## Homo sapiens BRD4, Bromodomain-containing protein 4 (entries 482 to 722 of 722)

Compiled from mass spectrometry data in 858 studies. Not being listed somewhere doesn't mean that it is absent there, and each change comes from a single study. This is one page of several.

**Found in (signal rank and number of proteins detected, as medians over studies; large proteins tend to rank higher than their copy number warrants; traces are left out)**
- dental pulp stem cells; rank 2800 of 4400 (1 study)
- MKL-1 cells (Homo sapiens with Merkel cell polyomavirus); rank 2700 of 3900 (1 study)
- bladder cancer cell lines; rank 3000 of 4900 (1 study)
- bronchial epithelial cells; rank 3200 of 5500 (1 study)
- retinal pigment epithelium; rank 3700 of 7100 (1 study)
- ES-2 cells; rank 3000 of 4800 (1 study)
- monocyte-derived macrophages; rank 3300 of 5800 (3 studies, 3200 to 3800)
- bronchial epithelial cells (Homo sapiens with Severe acute respiratory syndrome coronavirus 2); rank 3200 of 5400 (1 study)
- bile duct; rank 3000 of 4600 (1 study)
- dentate gyrus; rank 3100 of 4900 (1 study)
- A549 cells (Homo sapiens with Influenza B virus); rank 3200 of 5300 (1 study)
- esophagus; rank 3400 of 5900 (2 studies, 3200 to 3500)
- A549 cells (Homo sapiens with Severe acute respiratory syndrome coronavirus 2); rank 3000 of 4500 (3 studies, 1600 to 3100)
- exocrine pancreas; rank 3400 of 5800 (2 studies, 3300 to 3400)
- granulosa cells; rank 3200 of 5200 (2 studies, 3100 to 3300)
- skin fibroblasts; rank 3300 of 5700 (3 studies, 2100 to 4200)
- CaOV3 cells; rank 3200 of 5000 (1 study)
- cardiac organoids; rank 3200 of 5100 (2 studies, 2300 to 4100)
- lung tumor; rank 3700 of 6800 (2 studies, 3300 to 4000)
- cancer-associated fibroblasts; rank 3700 of 6700 (2 studies, 3300 to 4000)
- BT40 cells; rank 3100 of 4600 (1 study)
- jejunal enteroids; rank 3700 of 6700 (1 study)
- hepatocytes; rank 3300 of 5200 (1 study)
- liver metastasis; rank 3800 of 7000 (1 study)
- astrocytes; rank 3400 of 5600 (1 study)
- luminal progenitor cells; rank 3600 of 5800 (1 study)
- synovial fibroblasts; rank 3600 of 6000 (1 study)
- transplanted colon organoids; rank 3900 of 6700 (1 study)
- soleus muscle; rank 3600 of 5800 (1 study)
- thoracic aorta; rank 4000 of 6800 (1 study)
- bronchial epithelial cells (Homo sapiens with Severe acute respiratory syndrome-related coronavirus); rank 3600 of 5400 (1 study)
- endothelial colony forming cells; rank 4500 of 8300 (1 study)
- colon goblet cells; rank 4000 of 6800 (1 study)
- iPSC-derived endothelial cells; rank 4100 of 6700 (1 study)
- intestinal organoid monolayers (Homo sapiens with microbial community); rank 4000 of 6300 (1 study)
- vertebra; rank 3800 of 5700 (1 study)
- prefrontal cortex; rank 4800 of 8500 (1 study)
- kidney tubulointerstitium; rank 4300 of 6800 (1 study)
- OVCAR-8 cells; rank 4100 of 6000 (1 study)
- umbilical vein endothelial cells; rank 4100 of 6000 (2 studies, 3700 to 4500)
- sperm; rank 4400 of 6800 (2 studies, 2900 to 6000)
- skin organoid epidermis; rank 4700 of 7100 (1 study)
- proximal tubular epithelial cells; rank 4400 of 6400 (1 study)
- microglia; rank 4800 of 7200 (1 study)
- valve interstitial cells; rank 5000 of 7600 (1 study)

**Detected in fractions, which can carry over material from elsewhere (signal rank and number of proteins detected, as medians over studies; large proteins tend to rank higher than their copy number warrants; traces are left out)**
- Huh7 cells, nucleus; rank 180 of 4200 (1 study)
- fibroblasts, nucleus (Homo sapiens with Murine respirovirus); rank 360 of 6600 (1 study)
- fibroblasts, nucleus; rank 360 of 6600 (1 study)
- REH cells, nucleus; rank 180 of 1400 (1 study)
- RPE1 cells, chromatin; rank 380 of 4600 (1 study)
- HAP1 cells, nucleus; rank 290 of 2400 (1 study)
- Jurkat cells, nucleus; rank 270 of 1900 (1 study)
- KBM-7 cells, chromatin; rank 390 of 3200 (1 study)
- HEK293 cells, nucleoplasm; rank 540 of 3700 (2 studies, 340 to 740)
- HEK293 cells, chromatin; rank 600 of 4500 (1 study)
- HF-TERT fibroblasts, cell surface (Homo sapiens with human cytomegalovirus); rank 390 of 1700 (1 study)
- BEAS-2B cells, nucleus; rank 640 of 3600 (1 study)
- HEK293F cells, nucleus; rank 820 of 5100 (1 study)
- plasma cells, cell surface; rank 720 of 3500 (1 study)
- BLaER1 cells, chromatin; rank 950 of 4800 (1 study)
- HEK293T cells, REEP5-positive ER membrane vesicles; rank 930 of 3700 (1 study)
- K562 cells, NP-40-soluble fraction; rank 1200 of 5400 (1 study)
- SU-DHL-5 cells, chromatin; rank 950 of 3400 (1 study)
- MDA-MB-231 cells, nucleus; rank 1300 of 4600 (1 study)
- naive pluripotent stem cells, chromatin; rank 1400 of 5600 (1 study)
- PC-3 cells, membranes; rank 1300 of 4600 (1 study)
- HEK293T cells, microsomes; rank 1700 of 5600 (1 study)
- glioblastoma cells, mitochondria-associated membranes; rank 2000 of 7500 (1 study)

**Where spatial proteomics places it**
- chromatin; U2OS cells, THP-1 cells, A549 cells
- nucleus; NCI-H1568 cells, NCI-H1975 cells, NCI-H2009 cells, NCI-H727 cells, U2OS cells, HEK293 cells, SGBS preadipocytes, iNeurons

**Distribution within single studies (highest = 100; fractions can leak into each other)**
- haematopoietic and lymphoid cancer cell lines 100, urinary tract cancer cells 82, esophagus cancer cell lines 76, autonomic ganglia cancer cell lines 69, down to pleura cancer cell lines 39
- HCC1187 cells 100, HCC70 cells 81, HCC1937 cells 73, MCF7 cells 62, down to SK-BR-3 cells 51
- HCC1143 cells 100, HCC38 cells 54, SUM149PT cells 53, CAL-51 cells 53, down to HCC1419 cells 37
- Kupffer cells 100, liver sinusoidal endothelial cells 82, hepatocytes 34, hepatic stellate cells 17
- embryoid bodies 100, induced pluripotent stem cells 93, foreskin fibroblasts 56
- UT-7 cells 100, EOL-1 cells 91, KG-1a cells 86, SKM-1 cells 85, down to HL-60 cells 43
- KYSE-270 cells 100, TT cells 45, SU.86.86 cells 45, COR-L24 cells 38
- induced pluripotent stem cells 100, HUVEC 30, iPSC-derived endothelial cells 23
- HEK293T cells 100, RPE1 cells 77, U2OS cells 62, HCT116 cells 48
- PH5CH hepatocytes 100, Hep3B cells 82, Huh7 cells 70, HLF cells 62, down to HuH-1 cells 40
- K562 cells 100, NCI-H1975 cells 79, SK-MEL-147 cells 74, LPS141 cells 71, down to MCF7 cells 37
- SW1990 cells 100, MIA PaCa-2 cells 76, Panc 10.05 cells 64, AsPC-1 cells 43, down to HPAC cells 38
- PH5CH-LTm cells 100, PH5CM-LTb1 cells 98, PH5CH cells 74, Hep3B cells 61, down to HuH-1 cells 30
- GIN8 cells 100, GIN28 cells 65, GIN31 cells 63, astrocytes 49
- OVSAHO cells 100, IGROV1 cells 94, A2780 cells 91, ES-2 cells 61, down to JHOC-5 cells 26
- fractions of neural stem cells: nucleus 100, whole 26, cytosol 8
- fractions of HEK293T cells: REEP5-positive ER membrane vesicles 100, whole 50, microsomes 48

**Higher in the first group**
- 3D culture vs 2D adherent culture, control shGFP cells, in human A673 Ewing sarcoma cells: 1.3× (n=3)
- HIV-1 and SARS-CoV-2 co-infection vs mock, in primary human brain astrocytes cultured from healthy cortical tissue: 1.5× (n=3)
- BT-549 triple-negative breast cancer cells vs non-tumorigenic MCF-10A cells, in human BT-549 breast cancer cells vs human MCF-10A breast epithelial cells: 3.7× (n=9)
- FBL knockdown vs scrambled control, 96 h, in cultured human cells: 1.3× (n=3)
- invasive carcinoma vs FOXJ1-negative epithelium, in laser-microdissected epithelial cells from human fallopian tube lesions and high-grade serous carcinoma: 1.7× (n=6)
- indisulam (24 h) vs DMSO, in human HCT116 cells: 1.5× (n=6)
- heat shock vs control, in crude chromatin fraction of human HEK293 cells: 3.3× (n=3)
- heat shock followed by recovery vs control, in crude chromatin fraction of human HEK293 cells: 2.3× (n=3)
- day 11 vs day 7 of culture, in human hematopoietic stem cells cultured ex vivo: 2.2× (n=4)
- sodium butyrate (0.5 mM, 5 days) vs undifferentiated, in human HL-60 clone 15 cells: 1.5× (n=4)
- 25 µM mitragynine (24 h) vs DMSO vehicle, in human HT-29 colorectal adenocarcinoma cells: 3.9× (n=5)
- 50 µM mitragynine (24 h) vs DMSO vehicle, in human HT-29 colorectal adenocarcinoma cells: 3.3× (n=5)
- iPSC 201B7 vs parental dermal fibroblasts, in human induced pluripotent stem cells 201B7 vs human dermal fibroblasts HDF1388 in culture: 4× (n=3)
- day 7 of differentiation vs day 0 iPSCs, in human Ff-I01 iPSCs differentiated into hepatocyte-like cells in 2D culture: 1.5× (n=3)
- day 9 of differentiation vs day 0 iPSCs, in human Ff-I01 iPSCs differentiated into hepatocyte-like cells in 2D culture: 1.4× (n=3)
- 10-fold excess cysteine vs complete medium (24 h), in human K562 cells: 1.6× (n=4)
- hepatocellular carcinoma tumor vs adjacent non-tumor tissue, in liver tissue from patients with hepatocellular carcinoma: 2.6× (n=124)
- squamous cell carcinoma vs adenocarcinoma, in early-stage non-small cell lung cancer tumours: 1.4× (n=32)
- large cell neuroendocrine carcinoma vs adenocarcinoma, in early-stage non-small cell lung cancer tumours: 1.6× (n=10)
- MDA-MB-231 triple-negative breast cancer cells vs non-tumorigenic MCF-10A cells, in human MDA-MB-231 breast cancer cells vs human MCF-10A breast epithelial cells: 8× (n=9)

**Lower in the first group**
- 5 nM SIM1-Me (4 h) vs DMSO, in human 22Rv1 prostate cancer cells: 2.1× (n=5)
- CR-1-31-B (10 nM, 36 h) vs DMSO, in human A375 melanoma cells: 1.5× (n=4)
- 2J2V (10 nM, 4 h) vs DMSO, in human A549 lung adenocarcinoma cells: 9.4× (n=3)
- bleomycin (60 ug/mL, 72 h) vs DMSO control, in human A549 lung adenocarcinoma cells: 1.9× (n=5)
- osteogenic induction for 14 days vs growth medium (day 0), mock control cells, in human ASC/TERT1 adipose-derived mesenchymal stem cells carrying an empty vector: 1.5× (n=3)
- EBV infection (2 days) vs uninfected, in primary B cells isolated from human peripheral blood and cultured: 1.4× (n=3)
- EBV infection (4 days) vs uninfected, in primary B cells isolated from human peripheral blood and cultured: 1.5× (n=3)
- EBV infection (7 days) vs uninfected, in primary B cells isolated from human peripheral blood and cultured: 1.6× (n=3)
- EBV infection (14 days) vs uninfected, in primary B cells isolated from human peripheral blood and cultured: 1.7× (n=3)
- EBV infection (28 days) vs uninfected, in primary B cells isolated from human peripheral blood and cultured: 1.5× (n=3)
- cortical organoids (IDMA medium) vs undifferentiated iPSCs, in 10-week cortical organoids differentiated from human induced pluripotent stem cells vs human induced pluripotent stem cells (UCLiOO017-A-1 line): 2.1× (n=3)
- cortical organoids (BrainPhys medium) vs undifferentiated iPSCs, in 10-week cortical organoids differentiated from human induced pluripotent stem cells vs human induced pluripotent stem cells (UCLiOO017-A-1 line): 4.8× (n=3)
- 90 days of differentiation vs undifferentiated stem cells, in human neocortex-derived neuroepithelial stem cell cultures: 2.8× (n=3)
- rosiglitazone vs solvent control, in adipocytes differentiated in culture from stromal vascular fraction cells of human subcutaneous adipose tissue: 1.6× (n=7)
- doxycycline-induced EWSR1-FLI1 knockdown vs untreated, in human EW-7 Ewing sarcoma cells with doxycycline-inducible EWSR1-FLI1 shRNA: 1.7× (n=3)
- CSC-enriched spheroids in serum-free 3D culture vs adherent parental cells in serum-containing medium, in human HCT116 colorectal cancer cells: 3.1× (n=3)
- MG132 vs DMSO in cysteine-free medium, in human HEK293T cells: 1.5× (n=4)
- day 12 of hepatogenic differentiation vs day 0 undifferentiated, in human induced pluripotent stem cells undergoing hepatogenic differentiation: 2.7× (n=4)
- PSTK knockout vs wild type, both treated with BSO, in human HT-1080 cells: 1.6× (n=5)
- replicative senescent vs proliferative, in NP-40-insoluble fraction of human IMR90 lung fibroblasts: 1.8× (n=4)
- replicative senescent vs proliferative, both ATP-supplemented, in NP-40-insoluble fraction of human IMR90 lung fibroblasts: 1.6× (n=4)
- replicative senescent vs proliferative, both ATP-supplemented, in NP-40-soluble fraction of human IMR90 lung fibroblasts: 1.8× (n=4)
- Inflachromene (5 days) vs untreated, in proliferative early-passage human IMR90 lung fibroblasts: 1.7× (n=3)
- serum starvation (0.01% FBS, 1 day) vs complete medium, in proliferative early-passage human IMR90 lung fibroblasts: 1.6× (n=3)
- induced hepatocytes vs iPSCs, both control, in induced hepatocytes differentiated from human iPSCs in culture vs human induced pluripotent stem cells: 1.8× (n=5)
- Ngn2-induced neurons (18 days) vs hiPSCs, in human hiPSC-derived Ngn2-induced neurons vs human hiPSCs: 2.2× (n=2)
- day 1 vs day 0 of neuronal differentiation, in H9 human embryonic stem cells differentiating into induced neurons by NGN2 induction: 1.5× (n=2)
- day 2 vs day 0 of neuronal differentiation, in H9 human embryonic stem cells differentiating into induced neurons by NGN2 induction: 1.6× (n=2)
- day 4 vs day 0 of neuronal differentiation, in H9 human embryonic stem cells differentiating into induced neurons by NGN2 induction: 1.6× (n=2)
- day 6 vs day 0 of neuronal differentiation, in H9 human embryonic stem cells differentiating into induced neurons by NGN2 induction: 1.4× (n=2); this study has 3 more such comparisons
- day 7 of neuronal induction vs undifferentiated iPSCs, in human iPSC-derived cells carrying doxycycline-inducible NGN2, cultured feeder-free: 2.2× (n=3)
- day 14 of neuronal induction vs undifferentiated iPSCs, in human iPSC-derived cells carrying doxycycline-inducible NGN2, cultured feeder-free: 2.5× (n=3)
- pro-fibrotic conditions (no bFGF, higher seeding density) vs control (bFGF), in decellularized extracellular matrix deposited by iPSC-derived cardiac fibroblasts: 2.6× (n=3)
- day 60 vs day 5 of maturation, wild type, in human iPSC-derived cardiomyocytes: 3.7× (n=3)
- iPSC-derived endothelial cells (day 21) vs undifferentiated iPSCs, in human iPSC-derived endothelial cells vs human induced pluripotent stem cells: 4.2× (n=3)
- day 17 of differentiation vs day 0, in human induced pluripotent stem cells differentiated into keratinocytes in culture: 1.8× (n=5)
- day 7 of neuronal differentiation vs undifferentiated iPSCs, in human KOLF2.1J iPSCs differentiated into neurons in culture: 1.9× (n=5)
- day 10 of neuronal differentiation vs undifferentiated iPSCs, in human KOLF2.1J iPSCs differentiated into neurons in culture: 2.7× (n=5)
- day 14 of neuronal differentiation vs undifferentiated iPSCs, in human KOLF2.1J iPSCs differentiated into neurons in culture: 3.3× (n=5)
- day 21 of neuronal differentiation vs undifferentiated iPSCs, in human KOLF2.1J iPSCs differentiated into neurons in culture: 3.6× (n=5)
- day 28 of neuronal differentiation vs undifferentiated iPSCs, in human KOLF2.1J iPSCs differentiated into neurons in culture: 3.5× (n=5)
- day 17 of differentiation vs day 0 iPSCs, in human Ff-I01 iPSCs differentiated into hepatocyte-like cells in 2D culture: 1.7× (n=2)
- day 21 of differentiation vs day 0 iPSCs, in human Ff-I01 iPSCs differentiated into hepatocyte-like cells in 2D culture: 2.6× (n=3)
- basal-out suspension culture vs Matrigel culture, both in differentiation medium for 6 days, in human jejunal enteroids derived from adult stem cells: 3.2× (n=4)
- apical-out suspension culture vs Matrigel culture, both in differentiation medium for 6 days, in human jejunal enteroids derived from adult stem cells: 3.8× (n=4)
- heat shock (0 h recovery) vs mock shock, in NP-40-soluble proteins of human K562 cells: 2.3× (n=3)
- heat shock (1 h recovery) vs mock shock, in NP-40-soluble proteins of human K562 cells: 1.7× (n=3)
- heat shock (2 h recovery) vs mock shock, in NP-40-soluble proteins of human K562 cells: 1.5× (n=3)
- heat shock (3 h recovery) vs mock shock, in NP-40-soluble proteins of human K562 cells: 1.6× (n=3)
- hepatocellular carcinoma vs intrahepatic cholangiocarcinoma on normal liver, in fresh-frozen tumour tissue from patients with liver or bile duct cancers: 3.2× (n=6)
- 10 nM R1881 vs ethanol vehicle, in human LNCaP cells grown in charcoal-stripped serum medium: 1.7× (n=3)
- STARD7 shRNA knockdown vs control shRNA, in human MCF7 breast cancer cells: 2.7× (n=3)
- palbociclib (7 days) vs DMSO, in serum-containing medium, in human MDA-MB-231 breast cancer cells: 2.3× (n=2)
- palbociclib (7 days) vs DMSO, serum-free medium for the last 24 h, in human MDA-MB-231 breast cancer cells: 2.1× (n=3)
- PROTAC 43 (100 nM, 5 h) vs DMSO, in human MV4-11 leukemia cells: 5.7× (n=4)
- PROTAC 5a1 plus PROTAC 43 (100 nM each, 5 h) vs DMSO, in human MV4-11 leukemia cells: 7.1× (n=4)
- PROTAC 43 pretreatment vs DMSO pretreatment, both followed by a1dj (10 nM, 2 h), in human MV4-11 leukemia cells: 12× (n=4)
- PROTAC 5a1 plus PROTAC 43 pretreatment vs DMSO pretreatment, both followed by a1dj (10 nM, 2 h), in human MV4-11 leukemia cells: 6.7× (n=4)
- IGF1 supplementation vs none, day 3 of differentiation, in primary human myotubes differentiated in culture from skeletal muscle myoblasts in serum-free medium: 1.7× (n=4)
- day 10 vs day 1 of differentiation, without IGF1, in primary human myotubes differentiated in culture from skeletal muscle myoblasts in serum-free medium: 3.8× (n=4)
- wheldone (1 µM, 24 h) vs DMSO, in human OV231 ovarian cancer cells: 1.5× (n=3)
- day 59 duct-like organoids vs day 13 pancreatic progenitors, in pancreatic cells differentiated in vitro from human embryonic stem cell line HUES8: 1.7× (n=3)
- hypoxia (1% O2, 24 h) vs normoxia (20% O2, 24 h), in primary proximal tubular epithelial cells cultured from human kidney: 1.6× (n=3)
- day 8 vs day 0 of neuronal induction, 2D culture, in human ReNcell neural stem cells differentiated into neurons: 1.6× (n=2)
- day 18 vs day 0 of neuronal induction, 2D culture, in human ReNcell neural stem cells differentiated into neurons: 2.1× (n=2)
- day 3 vs day 0 of neuronal induction, 3D culture, in human ReNcell neural stem cells differentiated into neurons: 1.4× (n=2)
- day 8 vs day 0 of neuronal induction, 3D culture, in human ReNcell neural stem cells differentiated into neurons: 1.6× (n=2)
- day 18 vs day 0 of neuronal induction, 3D culture, in human ReNcell neural stem cells differentiated into neurons: 2.1× (n=2)
- palbociclib 6 days vs 2 days, in human RPE1 cells arrested in G1 with palbociclib: 1.3× (n=3)
- palbociclib alone (enlarged) vs palbociclib plus Torin1 for 6 days, in human RPE1 cells arrested in G1 with palbociclib: 1.4× (n=3)
- differentiation for 10 days vs undifferentiated, wild type, in human SH-SY5Y neuroblastoma cells: 1.9× (n=3)
- MZ1-resistant vs parental, in human SUM159 breast cancer cells: 5.8× (n=4)
- PMA-differentiated M0 macrophages vs undifferentiated THP-1 monocytes, in PMA-differentiated human THP-1 macrophages vs human THP-1 cells: 1.9× (n=3)
- aging vs control, in human WI-38 fibroblast cells: 2.5×

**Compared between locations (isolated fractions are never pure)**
- nucleus vs cytosol, resting cells, in Homo sapiens CD4+ T cells: 3.3× higher (n=3)
- nucleus vs cytoplasm in mock-infected cells, in Homo sapiens cultured cells: 150× higher (n=4)
- embryonic stem cells vs foreskin fibroblasts, in Homo sapiens: 6.2× higher (n=3)
- fibroblasts vs iPSCs, in Homo sapiens: 1.7× lower (n=3)
- foreskin fibroblasts vs HS980 embryonic stem cells, in Homo sapiens: 1.5× lower (n=3)
- HCT116 vs HCT15 cells, both with BSA vehicle, in Homo sapiens: 1.8× lower (n=6)
- nuclear fraction vs cytoplasmic fraction, in Homo sapiens HEK293F cells: 10× higher (n=4)
- HepG2 cells vs PH5CH hepatocytes, in Homo sapiens: 1.7× lower (n=3)
- HLE cells vs PH5CH hepatocytes, in Homo sapiens: 1.6× lower (n=3)
- HT-29 cells vs iPSCs, in Homo sapiens: 1.5× lower (n=3)
- HUVECs vs iPSCs, in Homo sapiens: 3.4× lower (n=3)
- neurites vs somata, wild-type ZNF804A, in Homo sapiens iPSC-derived cortical neurons: 3× lower (n=5)
- KURAMOCHI vs OVSAHO cells, in Homo sapiens: 2.4× lower (n=6)
- CD44-negative GLAST-negative oligodendrocyte-like cells vs CD44-positive GLAST-positive astrocyte-like cells, in sorted cells of the IDH1-mutant astrocytoma-derived line LGG275 after growth factor withdrawal: 1.7× higher (n=3)
- nucleus vs whole cell input, in human neural stem cells: 3.7× higher (n=4)
- nucleus vs cytosol, in human neural stem cells: 8.8× higher (n=4)

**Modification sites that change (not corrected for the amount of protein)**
- K1111 acetylation (O60885): MS-275 (3 µM, 24 h) vs untreated, in human HAP1 cells: 1.4× lower (n=3)
- K1153 acetylation (O60885): HDAC3 knockout with catalytically inactive HDAC3 vs wild type, in human HAP1 cells: 1.8× higher (n=3)
- K1177 acetylation (O60885): HDAC3 knockout with catalytically inactive HDAC3 vs wild type, in human HAP1 cells: 2.2× higher (n=3)
- K1250 acetylation (O60885): MS-275 (3 µM, 24 h) vs untreated, in human HAP1 cells: 1.5× lower (n=3)
- K1250 acetylation (O60885): HDAC3 knockout with catalytically inactive HDAC3 vs wild type, in human HAP1 cells: 1.6× higher (n=3)
- K317 acetylation (O60885): MS-275 (3 µM, 6 h) vs untreated, in human HAP1 cells: 1.3× higher (n=3)
- K317 acetylation (O60885): MS-275 (3 µM, 24 h) vs untreated, in human HAP1 cells: 2.1× higher (n=3)
- K317 acetylation (O60885): HDAC3 knockout with catalytically inactive HDAC3 vs wild type, in human HAP1 cells: 1.4× higher (n=3)
- K329 acetylation (O60885): HDAC3 knockout with catalytically inactive HDAC3 vs wild type, in human HAP1 cells: 2.3× higher (n=3)
- K346 acetylation (O60885): HDAC3 knockout with catalytically inactive HDAC3 vs wild type, in human HAP1 cells: 1.8× higher (n=3)
- K355 acetylation (O60885): HDAC3 knockout with catalytically inactive HDAC3 vs wild type, in human HAP1 cells: 1.5× higher (n=3)
- K431 acetylation (O60885): HDAC3 knockout with catalytically inactive HDAC3 vs wild type, in human HAP1 cells: 1.5× higher (n=3)
- K585 acetylation (O60885): MS-275 (3 µM, 6 h) vs untreated, in human HAP1 cells: 1.7× higher (n=3)
- K585 acetylation (O60885): MS-275 (3 µM, 24 h) vs untreated, in human HAP1 cells: 2.7× higher (n=3)
- K585 acetylation (O60885): HDAC3 knockout with catalytically inactive HDAC3 vs wild type, in human HAP1 cells: 2× higher (n=3)
- K594 acetylation (O60885): KANSL2 knockout vs wild type, in human JJN3 multiple myeloma cells: 1.8× lower (n=4)
- K685 acetylation (O60885): MS-275 (3 µM, 24 h) vs untreated, in human HAP1 cells: 1.5× lower (n=3)
- K685 acetylation (O60885): HDAC3 knockout with catalytically inactive HDAC3 vs wild type, in human HAP1 cells: 1.7× higher (n=3)
- K694 acetylation (O60885): MS-275 (3 µM, 24 h) vs untreated, in human HAP1 cells: 1.4× higher (n=3)
- K694 acetylation (O60885): HDAC3 knockout with catalytically inactive HDAC3 vs wild type, in human HAP1 cells: 1.6× higher (n=3)
- K694 acetylation (O60885): KANSL2 knockout vs wild type, in human JJN3 multiple myeloma cells: 1.6× lower (n=4)
- S1064 phosphorylation (O60885): overnight delay vs direct processing, both snap-frozen, in mononuclear cells from acute myeloid leukemia patient blood, snap-frozen: quantified only in overnight, snap-frozen (n=2)
- S1070 phosphorylation (O60885): SARS-CoV-2 infection (24 h) vs mock, in human A549-ACE2 cells: 2.9× lower (n=3)
- S1070 phosphorylation (O60885): overnight delay vs direct processing, both snap-frozen, in mononuclear cells from acute myeloid leukemia patient blood, snap-frozen: 4.3× higher (n=2)
- S1070 phosphorylation (O60885): cisplatin for 24 h vs untreated, V5 control cells, in human OVCAR5 ovarian cancer cells: 3.2× higher (n=4)
- S1083 phosphorylation (O60885): monkeypox virus infection (24 h) vs mock, in human foreskin fibroblast HFF-1 cells: 2.1× lower (n=5)
- S1083 phosphorylation (O60885): overnight delay vs direct processing, both snap-frozen, in mononuclear cells from acute myeloid leukemia patient blood, snap-frozen: 4.3× higher (n=2)
- S1117 phosphorylation (O60885): MRTX1257 (24 h) vs DMSO, in human NCI-H358 lung cancer cells: 1.5× higher (n=4)
- S1117 phosphorylation (O60885): cisplatin for 24 h vs untreated, V5-CT45 cells, in human OVCAR5 ovarian cancer cells: 2.7× lower (n=4)
- S1117 phosphorylation (O60885): copanlisib plus subasumstat (24 h) vs vehicle control (24 h), in human pancreatic ductal adenocarcinoma cells: 1.9× higher (n=3)
- S1117 phosphorylation (O60885): okadaic acid vs untreated, in human retinal pigment epithelial cells: 1.4× higher (n=3)
- S1117 phosphorylation (O60885): LY2874455 (100 nM) vs FGF1 (100 ng/ml), in human RMS559 rhabdomyosarcoma cells (FGFR4 V550L): 19× higher (n=3)
- S1117 phosphorylation (O60885): DYRK1A(WT)-SFB overexpression vs parental, in human RPE-1 retinal pigment epithelial cells: 1.5× lower (n=4)
- S1117 phosphorylation (O60885): kinase-dead DYRK1A(K188R)-SFB vs wild-type DYRK1A-SFB overexpression, in human RPE-1 retinal pigment epithelial cells: 1.4× higher (n=4)
- S1126 phosphorylation (O60885): 10% serum (10 min) vs untreated, in human DLD-1 cells: 1.6× higher (n=4)
- S1126 phosphorylation (O60885): FGF4 (1 h) vs untreated, in human MCF-7 breast cancer cells: 3.3× higher (n=3)
- S1126 phosphorylation (O60885): 4 days vs 0 min of differentiation, in human pluripotent stem cells differentiating into cerebral organoids: 1.5× lower (n=4)
- S1126 phosphorylation (O60885): 8 days vs 0 min of differentiation, in human pluripotent stem cells differentiating into cerebral organoids: 1.3× lower (n=4)
- S1204 phosphorylation (O60885): 10% serum (10 min) vs untreated, in human cardiac myocytes (HCM) in culture: 2.4× lower (n=4)
- S1262 phosphorylation (O60885): 10% serum (10 min) vs untreated, in human cardiac myocytes (HCM) in culture: 5.8× higher (n=4)
- S324 phosphorylation (O60885): 30 min anti-IgM stimulation vs unstimulated, both with DMSO solvent, in human BL-2 Burkitt lymphoma cells: 1.9× higher (n=2)
- S469 phosphorylation (O60885): 2 µM rosiglitazone vs solvent control, in differentiated human SGBS adipocytes at day 12: 2.2× lower (n=4)
- S601 phosphorylation (O60885): 2 µM rosiglitazone vs solvent control, in differentiated human SGBS adipocytes at day 12: 1.5× lower (n=4)
- Y599 phosphorylation (O60885): 30 min anti-IgM stimulation vs unstimulated, both with DMSO solvent, in human BL-2 Burkitt lymphoma cells: 2.1× higher (n=2)